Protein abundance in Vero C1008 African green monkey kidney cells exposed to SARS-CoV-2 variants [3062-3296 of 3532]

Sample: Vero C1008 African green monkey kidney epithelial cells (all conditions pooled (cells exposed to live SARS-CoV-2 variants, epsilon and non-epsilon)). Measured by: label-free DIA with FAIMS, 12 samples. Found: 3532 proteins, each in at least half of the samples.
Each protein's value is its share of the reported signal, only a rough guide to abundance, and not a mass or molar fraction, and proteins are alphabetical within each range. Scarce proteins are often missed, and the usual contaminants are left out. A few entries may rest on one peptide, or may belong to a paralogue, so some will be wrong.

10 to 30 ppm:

| Gene | Protein |
| --- | --- |
| AAR2 | Protein AAR2 homolog |
| AASS | Alpha-aminoadipic semialdehyde synthase, mitochondrial |
| ABHD12 | Lysophosphatidylserine lipase ABHD12 |
| ATOX1 | Copper transport protein ATOX1 |
| COG3 | Conserved oligomeric Golgi complex subunit 3 |
| COL4A2 | Collagen alpha-2(IV) chain |
| CWF19L1 | CWF19-like protein 1 |
| CXorf38 | Uncharacterized protein CXorf38 |
| DHRS3 | Short-chain dehydrogenase/reductase 3 |
| DHX8 | ATP-dependent RNA helicase DHX8 |
| DYNC2I2 | Cytoplasmic dynein 2 intermediate chain 2 |
| EPHA7 | Ephrin type-A receptor 7 |
| FBXO22 | F-box only protein 22 |
| GPHN | Gephyrin |
| HAUS5 | HAUS augmin-like complex subunit 5 |
| IGFBP2 | Insulin-like growth factor-binding protein 2 |
| METTL15 | 12S rRNA N(4)-cytidine methyltransferase METTL15 |
| NDUFA9 | NADH dehydrogenase [ubiquinone] 1 alpha subcomplex subunit 9, mitochondrial |
| NEDD4 | E3 ubiquitin-protein ligase NEDD4 |
| OGFOD3 | 2-oxoglutarate and iron-dependent oxygenase domain-containing protein 3 |
| PRKAG1 | 5'-AMP-activated protein kinase subunit gamma-1 |
| RAB11FIP1 | Rab11 family-interacting protein 1 |
| RALGAPB | Ral GTPase-activating protein subunit beta |
| SIRT2 | NAD-dependent protein deacetylase sirtuin-2 |
| TBC1D5 | TBC1 domain family member 5 |
| TMT1A | Thiol S-methyltransferase TMT1A |
| TTC21B | Tetratricopeptide repeat protein 21B |
| UNC119 | Protein unc-119 homolog A |
| ZNF326 | DBIRD complex subunit ZNF326 |

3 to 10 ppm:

| Symbol | Protein name |
| --- | --- |
| ACP6 | Lysophosphatidic acid phosphatase type 6 |
| ACTR10 | Actin-related protein 10 |
| ADAM17 | Disintegrin and metalloproteinase domain-containing protein 17 |
| ADGRL2 | Adhesion G protein-coupled receptor L2 |
| ADPGK | ADP-dependent glucokinase |
| AKAP8L | A-kinase anchor protein 8-like |
| ANO6 | Anoctamin-6 |
| AP3B2 | AP-3 complex subunit beta-2 |
| APPL2 | DCC-interacting protein 13-beta |
| ASF1B | Histone chaperone ASF1B |
| ATG3 | Ubiquitin-like-conjugating enzyme ATG3 |
| ATP6V1G1 | V-type proton ATPase subunit G 1 |
| ATPAF1 | ATP synthase mitochondrial F1 complex assembly factor 1 |
| ATXN2 | Ataxin-2 |
| BCAS3 | BCAS3 microtubule associated cell migration factor |
| BLOC1S1 | Biogenesis of lysosome-related organelles complex 1 subunit 1 |
| C1orf50 | Uncharacterized protein C1orf50 |
| CACNA2D1 | Voltage-dependent calcium channel subunit alpha-2/delta-1 |
| CALD1 | Caldesmon |
| CAPN7 | Calpain-7 |
| CARS2 | Probable cysteine--tRNA ligase, mitochondrial |
| CASK | Peripheral plasma membrane protein CASK |
| CCZ1B/CCZ1 | Vacuolar fusion protein CCZ1 homolog B |
| CDK1/CDK2 | Cyclin-dependent kinase 1 |
| CFAP20 | Cilia- and flagella-associated protein 20 |
| CHMP6 | Charged multivesicular body protein 6 |
| CHURC1 | Protein Churchill |
| CIP2A | Protein CIP2A |
| CLEC3B | Tetranectin |
| CNNM3 | Metal transporter CNNM3 |
| COG6 | Conserved oligomeric Golgi complex subunit 6 |
| COX6C | Cytochrome c oxidase subunit 6C |
| CROT | Peroxisomal carnitine O-octanoyltransferase |
| CSTF3 | Cleavage stimulation factor subunit 3 |
| CTNNA2/CTNNA1 | Catenin alpha-2 |
| CYP51A1 | Lanosterol 14-alpha demethylase |
| DAB2 | Disabled homolog 2 |
| DENND10P1/DENND10 | Putative DENN domain-containing protein 10 B |
| DHPS | Deoxyhypusine synthase |
| DHRS7 | Dehydrogenase/reductase SDR family member 7 |
| DIS3L2 | DIS3-like exonuclease 2 |
| DNAJC2 | DnaJ homolog subfamily C member 2 |
| DNTTIP2 | Deoxynucleotidyltransferase terminal-interacting protein 2 |
| EDEM3 | ER degradation-enhancing alpha-mannosidase-like protein 3 |
| EEA1 | Early endosome antigen 1 |
| ELAC2 | Zinc phosphodiesterase ELAC protein 2 |
| ERO1B | ERO1-like protein beta |
| ETFDH | Electron transfer flavoprotein-ubiquinone oxidoreductase, mitochondrial |
| FAM234A | Protein FAM234A |
| FAM98B | Protein FAM98B |
| FBXO3 | F-box only protein 3 |
| FLAD1 | FAD synthase |
| GABPA | GA-binding protein alpha chain |
| GAK | Cyclin-G-associated kinase |
| GALM | Galactose mutarotase |
| GEMIN6 | Gem-associated protein 6 |
| GET1 | Guided entry of tail-anchored proteins factor 1 |
| GMPR2 | GMP reductase 2 |
| GPX8 | Probable glutathione peroxidase 8 |
| GTF2F1 | General transcription factor IIF subunit 1 |
| GTF2H1 | General transcription factor IIH subunit 1 |
| GTF3C4 | General transcription factor 3C polypeptide 4 |
| HDAC3 | Histone deacetylase 3 |
| HEATR6 | HEAT repeat-containing protein 6 |
| HNRNPLL | Heterogeneous nuclear ribonucleoprotein L-like |
| HOOK1 | Protein Hook homolog 1 |
| HTATSF1 | 17S U2 SnRNP complex component HTATSF1 |
| HYI | Putative hydroxypyruvate isomerase |
| IFT122 | Intraflagellar transport protein 122 homolog |
| IFT20 | Intraflagellar transport protein 20 homolog |
| IGBP1 | Immunoglobulin-binding protein 1 |
| IGSF3 | Immunoglobulin superfamily member 3 |
| ILKAP | Integrin-linked kinase-associated serine/threonine phosphatase 2C |
| INTS1 | Integrator complex subunit 1 |
| IWS1 | Protein IWS1 homolog |
| KIAA0319L | Dyslexia-associated protein KIAA0319-like protein |
| KIFAP3 | Kinesin-associated protein 3 |
| LGALS2 | Galectin-2 |
| LMO7 | LIM domain only protein 7 |
| LNPK | Endoplasmic reticulum junction formation protein lunapark |
| LRIF1 | Ligand-dependent nuclear receptor-interacting factor 1 |
| LRRC1 | Leucine-rich repeat-containing protein 1 |
| LRRC41 | Leucine-rich repeat-containing protein 41 |
| LRRC58 | Leucine-rich repeat-containing protein 58 |
| MAD2L1 | Mitotic spindle assembly checkpoint protein MAD2A |
| MAN2A1 | Alpha-mannosidase 2 |
| MAPK12 | Mitogen-activated protein kinase 12 |
| MAPK8 | Mitogen-activated protein kinase 8 |
| MED12 | Mediator of RNA polymerase II transcription subunit 12 |
| MEPCE | 7SK snRNA methylphosphate capping enzyme |
| MGAT2 | Alpha-1,6-mannosyl-glycoprotein 2-beta-N-acetylglucosaminyltransferase |
| MICAL1 | [F-actin]-monooxygenase MICAL1 |
| MRPL53 | Large ribosomal subunit protein mL53 |
| MTHFR | Methylenetetrahydrofolate reductase (NADPH) |
| MTMR6 | Phosphatidylinositol-3,5-bisphosphate 3-phosphatase MTMR6 |
| MTO1 | 5-taurinomethyluridine-[tRNA] synthase subunit MTO1, mitochondrial |
| MYO9B | Unconventional myosin-IXb |
| NCOR1 | Nuclear receptor corepressor 1 |
| NEMF | Ribosome quality control complex subunit NEMF |
| NHS | Actin remodeling regulator NHS |
| NOL10 | Nucleolar protein 10 |
| NOP14 | Nucleolar protein 14 |
| NT5DC3 | 5'-nucleotidase domain-containing protein 3 |
| NUDT1 | Oxidized purine nucleoside triphosphate hydrolase |
| NUDT9 | ADP-ribose pyrophosphatase, mitochondrial |
| NUP153 | Nuclear pore complex protein Nup153 |
| PAPSS2 | Bifunctional 3'-phosphoadenosine 5'-phosphosulfate synthase 2 |
| PCIF1 | mRNA (2'-O-methyladenosine-N(6)-)-methyltransferase |
| PDP1 | [Pyruvate dehydrogenase [acetyl-transferring]]-phosphatase 1, mitochondrial |
| PEX14 | Peroxisomal membrane protein PEX14 |
| PGAP1 | GPI inositol-deacylase |
| PHACTR4 | Phosphatase and actin regulator 4 |
| PIK3CA | Phosphatidylinositol 4,5-bisphosphate 3-kinase catalytic subunit alpha isoform |
| PIK3CD | Phosphatidylinositol 4,5-bisphosphate 3-kinase catalytic subunit delta isoform |
| PIP4K2B | Phosphatidylinositol 5-phosphate 4-kinase type-2 beta |
| PLEKHA7 | Pleckstrin homology domain-containing family A member 7 |
| PLPP1 | Phospholipid phosphatase 1 |
| PMM2 | Phosphomannomutase 2 |
| POLD3 | DNA polymerase delta subunit 3 |
| POLR1B | DNA-directed RNA polymerase I subunit RPA2 |
| POLR2G | DNA-directed RNA polymerase II subunit RPB7 |
| PON2 | Serum paraoxonase/arylesterase 2 |
| PPAT | Amidophosphoribosyltransferase |
| PPIE | Peptidyl-prolyl cis-trans isomerase E |
| PPIP5K2 | Inositol hexakisphosphate and diphosphoinositol-pentakisphosphate kinase 2 |
| PPP6R1 | Serine/threonine-protein phosphatase 6 regulatory subunit 1 |
| PRKAA1 | 5'-AMP-activated protein kinase catalytic subunit alpha-1 |
| PRMT9 | Protein arginine N-methyltransferase 9 |
| PRR36 | Proline-rich protein 36 |
| PSMB10 | Proteasome subunit beta type-10 |
| PSPH | Phosphoserine phosphatase |
| PTK7 | Inactive tyrosine-protein kinase 7 |
| PTPRS | Receptor-type tyrosine-protein phosphatase S |
| PUM3 | Pumilio homolog 3 |
| Q6ZSR9 | Uncharacterized protein FLJ45252 |
| QRSL1 | Glutamyl-tRNA(Gln) amidotransferase subunit A, mitochondrial |
| RAB3GAP2 | Rab3 GTPase-activating protein non-catalytic subunit |
| RAB6D/RAB6C/RAB6B | Ras-related protein Rab-6D |
| RABEP2 | Rab GTPase-binding effector protein 2 |
| RABGAP1 | Rab GTPase-activating protein 1 |
| RAE1 | mRNA export factor RAE1 |
| RAPGEF2 | Rap guanine nucleotide exchange factor 2 |
| RARS2 | Probable arginine--tRNA ligase, mitochondrial |
| RBCK1 | RanBP-type and C3HC4-type zinc finger-containing protein 1 |
| RBM26 | RNA-binding protein 26 |
| RDH14 | Retinol dehydrogenase 14 |
| RFX1 | MHC class II regulatory factor RFX1 |
| RIF1 | Telomere-associated protein RIF1 |
| RNGTT | mRNA-capping enzyme |
| RRP1 | Ribosomal RNA processing protein 1 homolog A |
| SCAP | Sterol regulatory element-binding protein cleavage-activating protein |
| SEC61B | Protein transport protein Sec61 subunit beta |
| SESN2 | Sestrin-2 |
| SIPA1 | Signal-induced proliferation-associated protein 1 |
| SLC16A1 | Monocarboxylate transporter 1 |
| SLC25A19 | Mitochondrial thiamine pyrophosphate carrier |
| SLC35B2 | Adenosine 3'-phospho 5'-phosphosulfate transporter 1 |
| SLC46A1 | Proton-coupled folate transporter |
| SMC6 | Structural maintenance of chromosomes protein 6 |
| SNX29 | Sorting nexin-29 |
| SP1 | Transcription factor Sp1 |
| SPART | Spartin |
| SPNS1 | Protein spinster homolog 1 |
| SPTLC3 | Serine palmitoyltransferase 3 |
| SRC | Proto-oncogene tyrosine-protein kinase Src |
| STAU2 | Double-stranded RNA-binding protein Staufen homolog 2 |
| STX5 | Syntaxin-5 |
| STX8 | Syntaxin-8 |
| SUGP1 | SURP and G-patch domain-containing protein 1 |
| SUMF1 | Formylglycine-generating enzyme |
| SUMO1 | Small ubiquitin-related modifier 1 |
| SURF2 | Surfeit locus protein 2 |
| SYNE1 | Nesprin-1 |
| TBC1D23 | TBC1 domain family member 23 |
| TBCB | Tubulin-folding cofactor B |
| TBCEL | Tubulin-specific chaperone cofactor E-like protein |
| TBCK | TBC domain-containing protein kinase-like protein |
| THYN1 | Thymocyte nuclear protein 1 |
| TIMM29 | Mitochondrial import inner membrane translocase subunit Tim29 |
| TLE1/TLE4 | Transducin-like enhancer protein 1 |
| TMEM177 | Transmembrane protein 177 |
| TMEM63A | Mechanosensitive cation channel TMEM63A |
| TMEM97 | Sigma intracellular receptor 2 |
| TOX4 | TOX high mobility group box family member 4 |
| TPP1 | Tripeptidyl-peptidase 1 |
| TRAPPC12 | Trafficking protein particle complex subunit 12 |
| TRAPPC5 | Trafficking protein particle complex subunit 5 |
| TRIM26 | Tripartite motif-containing protein 26 |
| TRPM4 | Transient receptor potential cation channel subfamily M member 4 |
| TSC2 | Tuberin |
| TTI1 | TELO2-interacting protein 1 homolog |
| TTYH3 | Protein tweety homolog 3 |
| TUBB2B | Tubulin beta-2B chain |
| UAP1 | UDP-N-acetylhexosamine pyrophosphorylase |
| UBE2G1 | Ubiquitin-conjugating enzyme E2 G1 |
| UBP1 | Upstream-binding protein 1 |
| UBQLN1 | Ubiquilin-1 |
| USP11 | Ubiquitin carboxyl-terminal hydrolase 11 |
| VPS8 | Vacuolar protein sorting-associated protein 8 homolog |
| VTI1B | Vesicle transport through interaction with t-SNAREs homolog 1B |
| XAB2 | Pre-mRNA-splicing factor SYF1 |
| ZC3H4 | Zinc finger CCCH domain-containing protein 4 |
| ZKSCAN1 | Zinc finger protein with KRAB and SCAN domains 1 |
| ZMYND8 | MYND-type zinc finger-containing chromatin reader ZMYND8 |
| ZNF512 | Zinc finger protein 512 |
| ZWILCH | Protein zwilch homolog |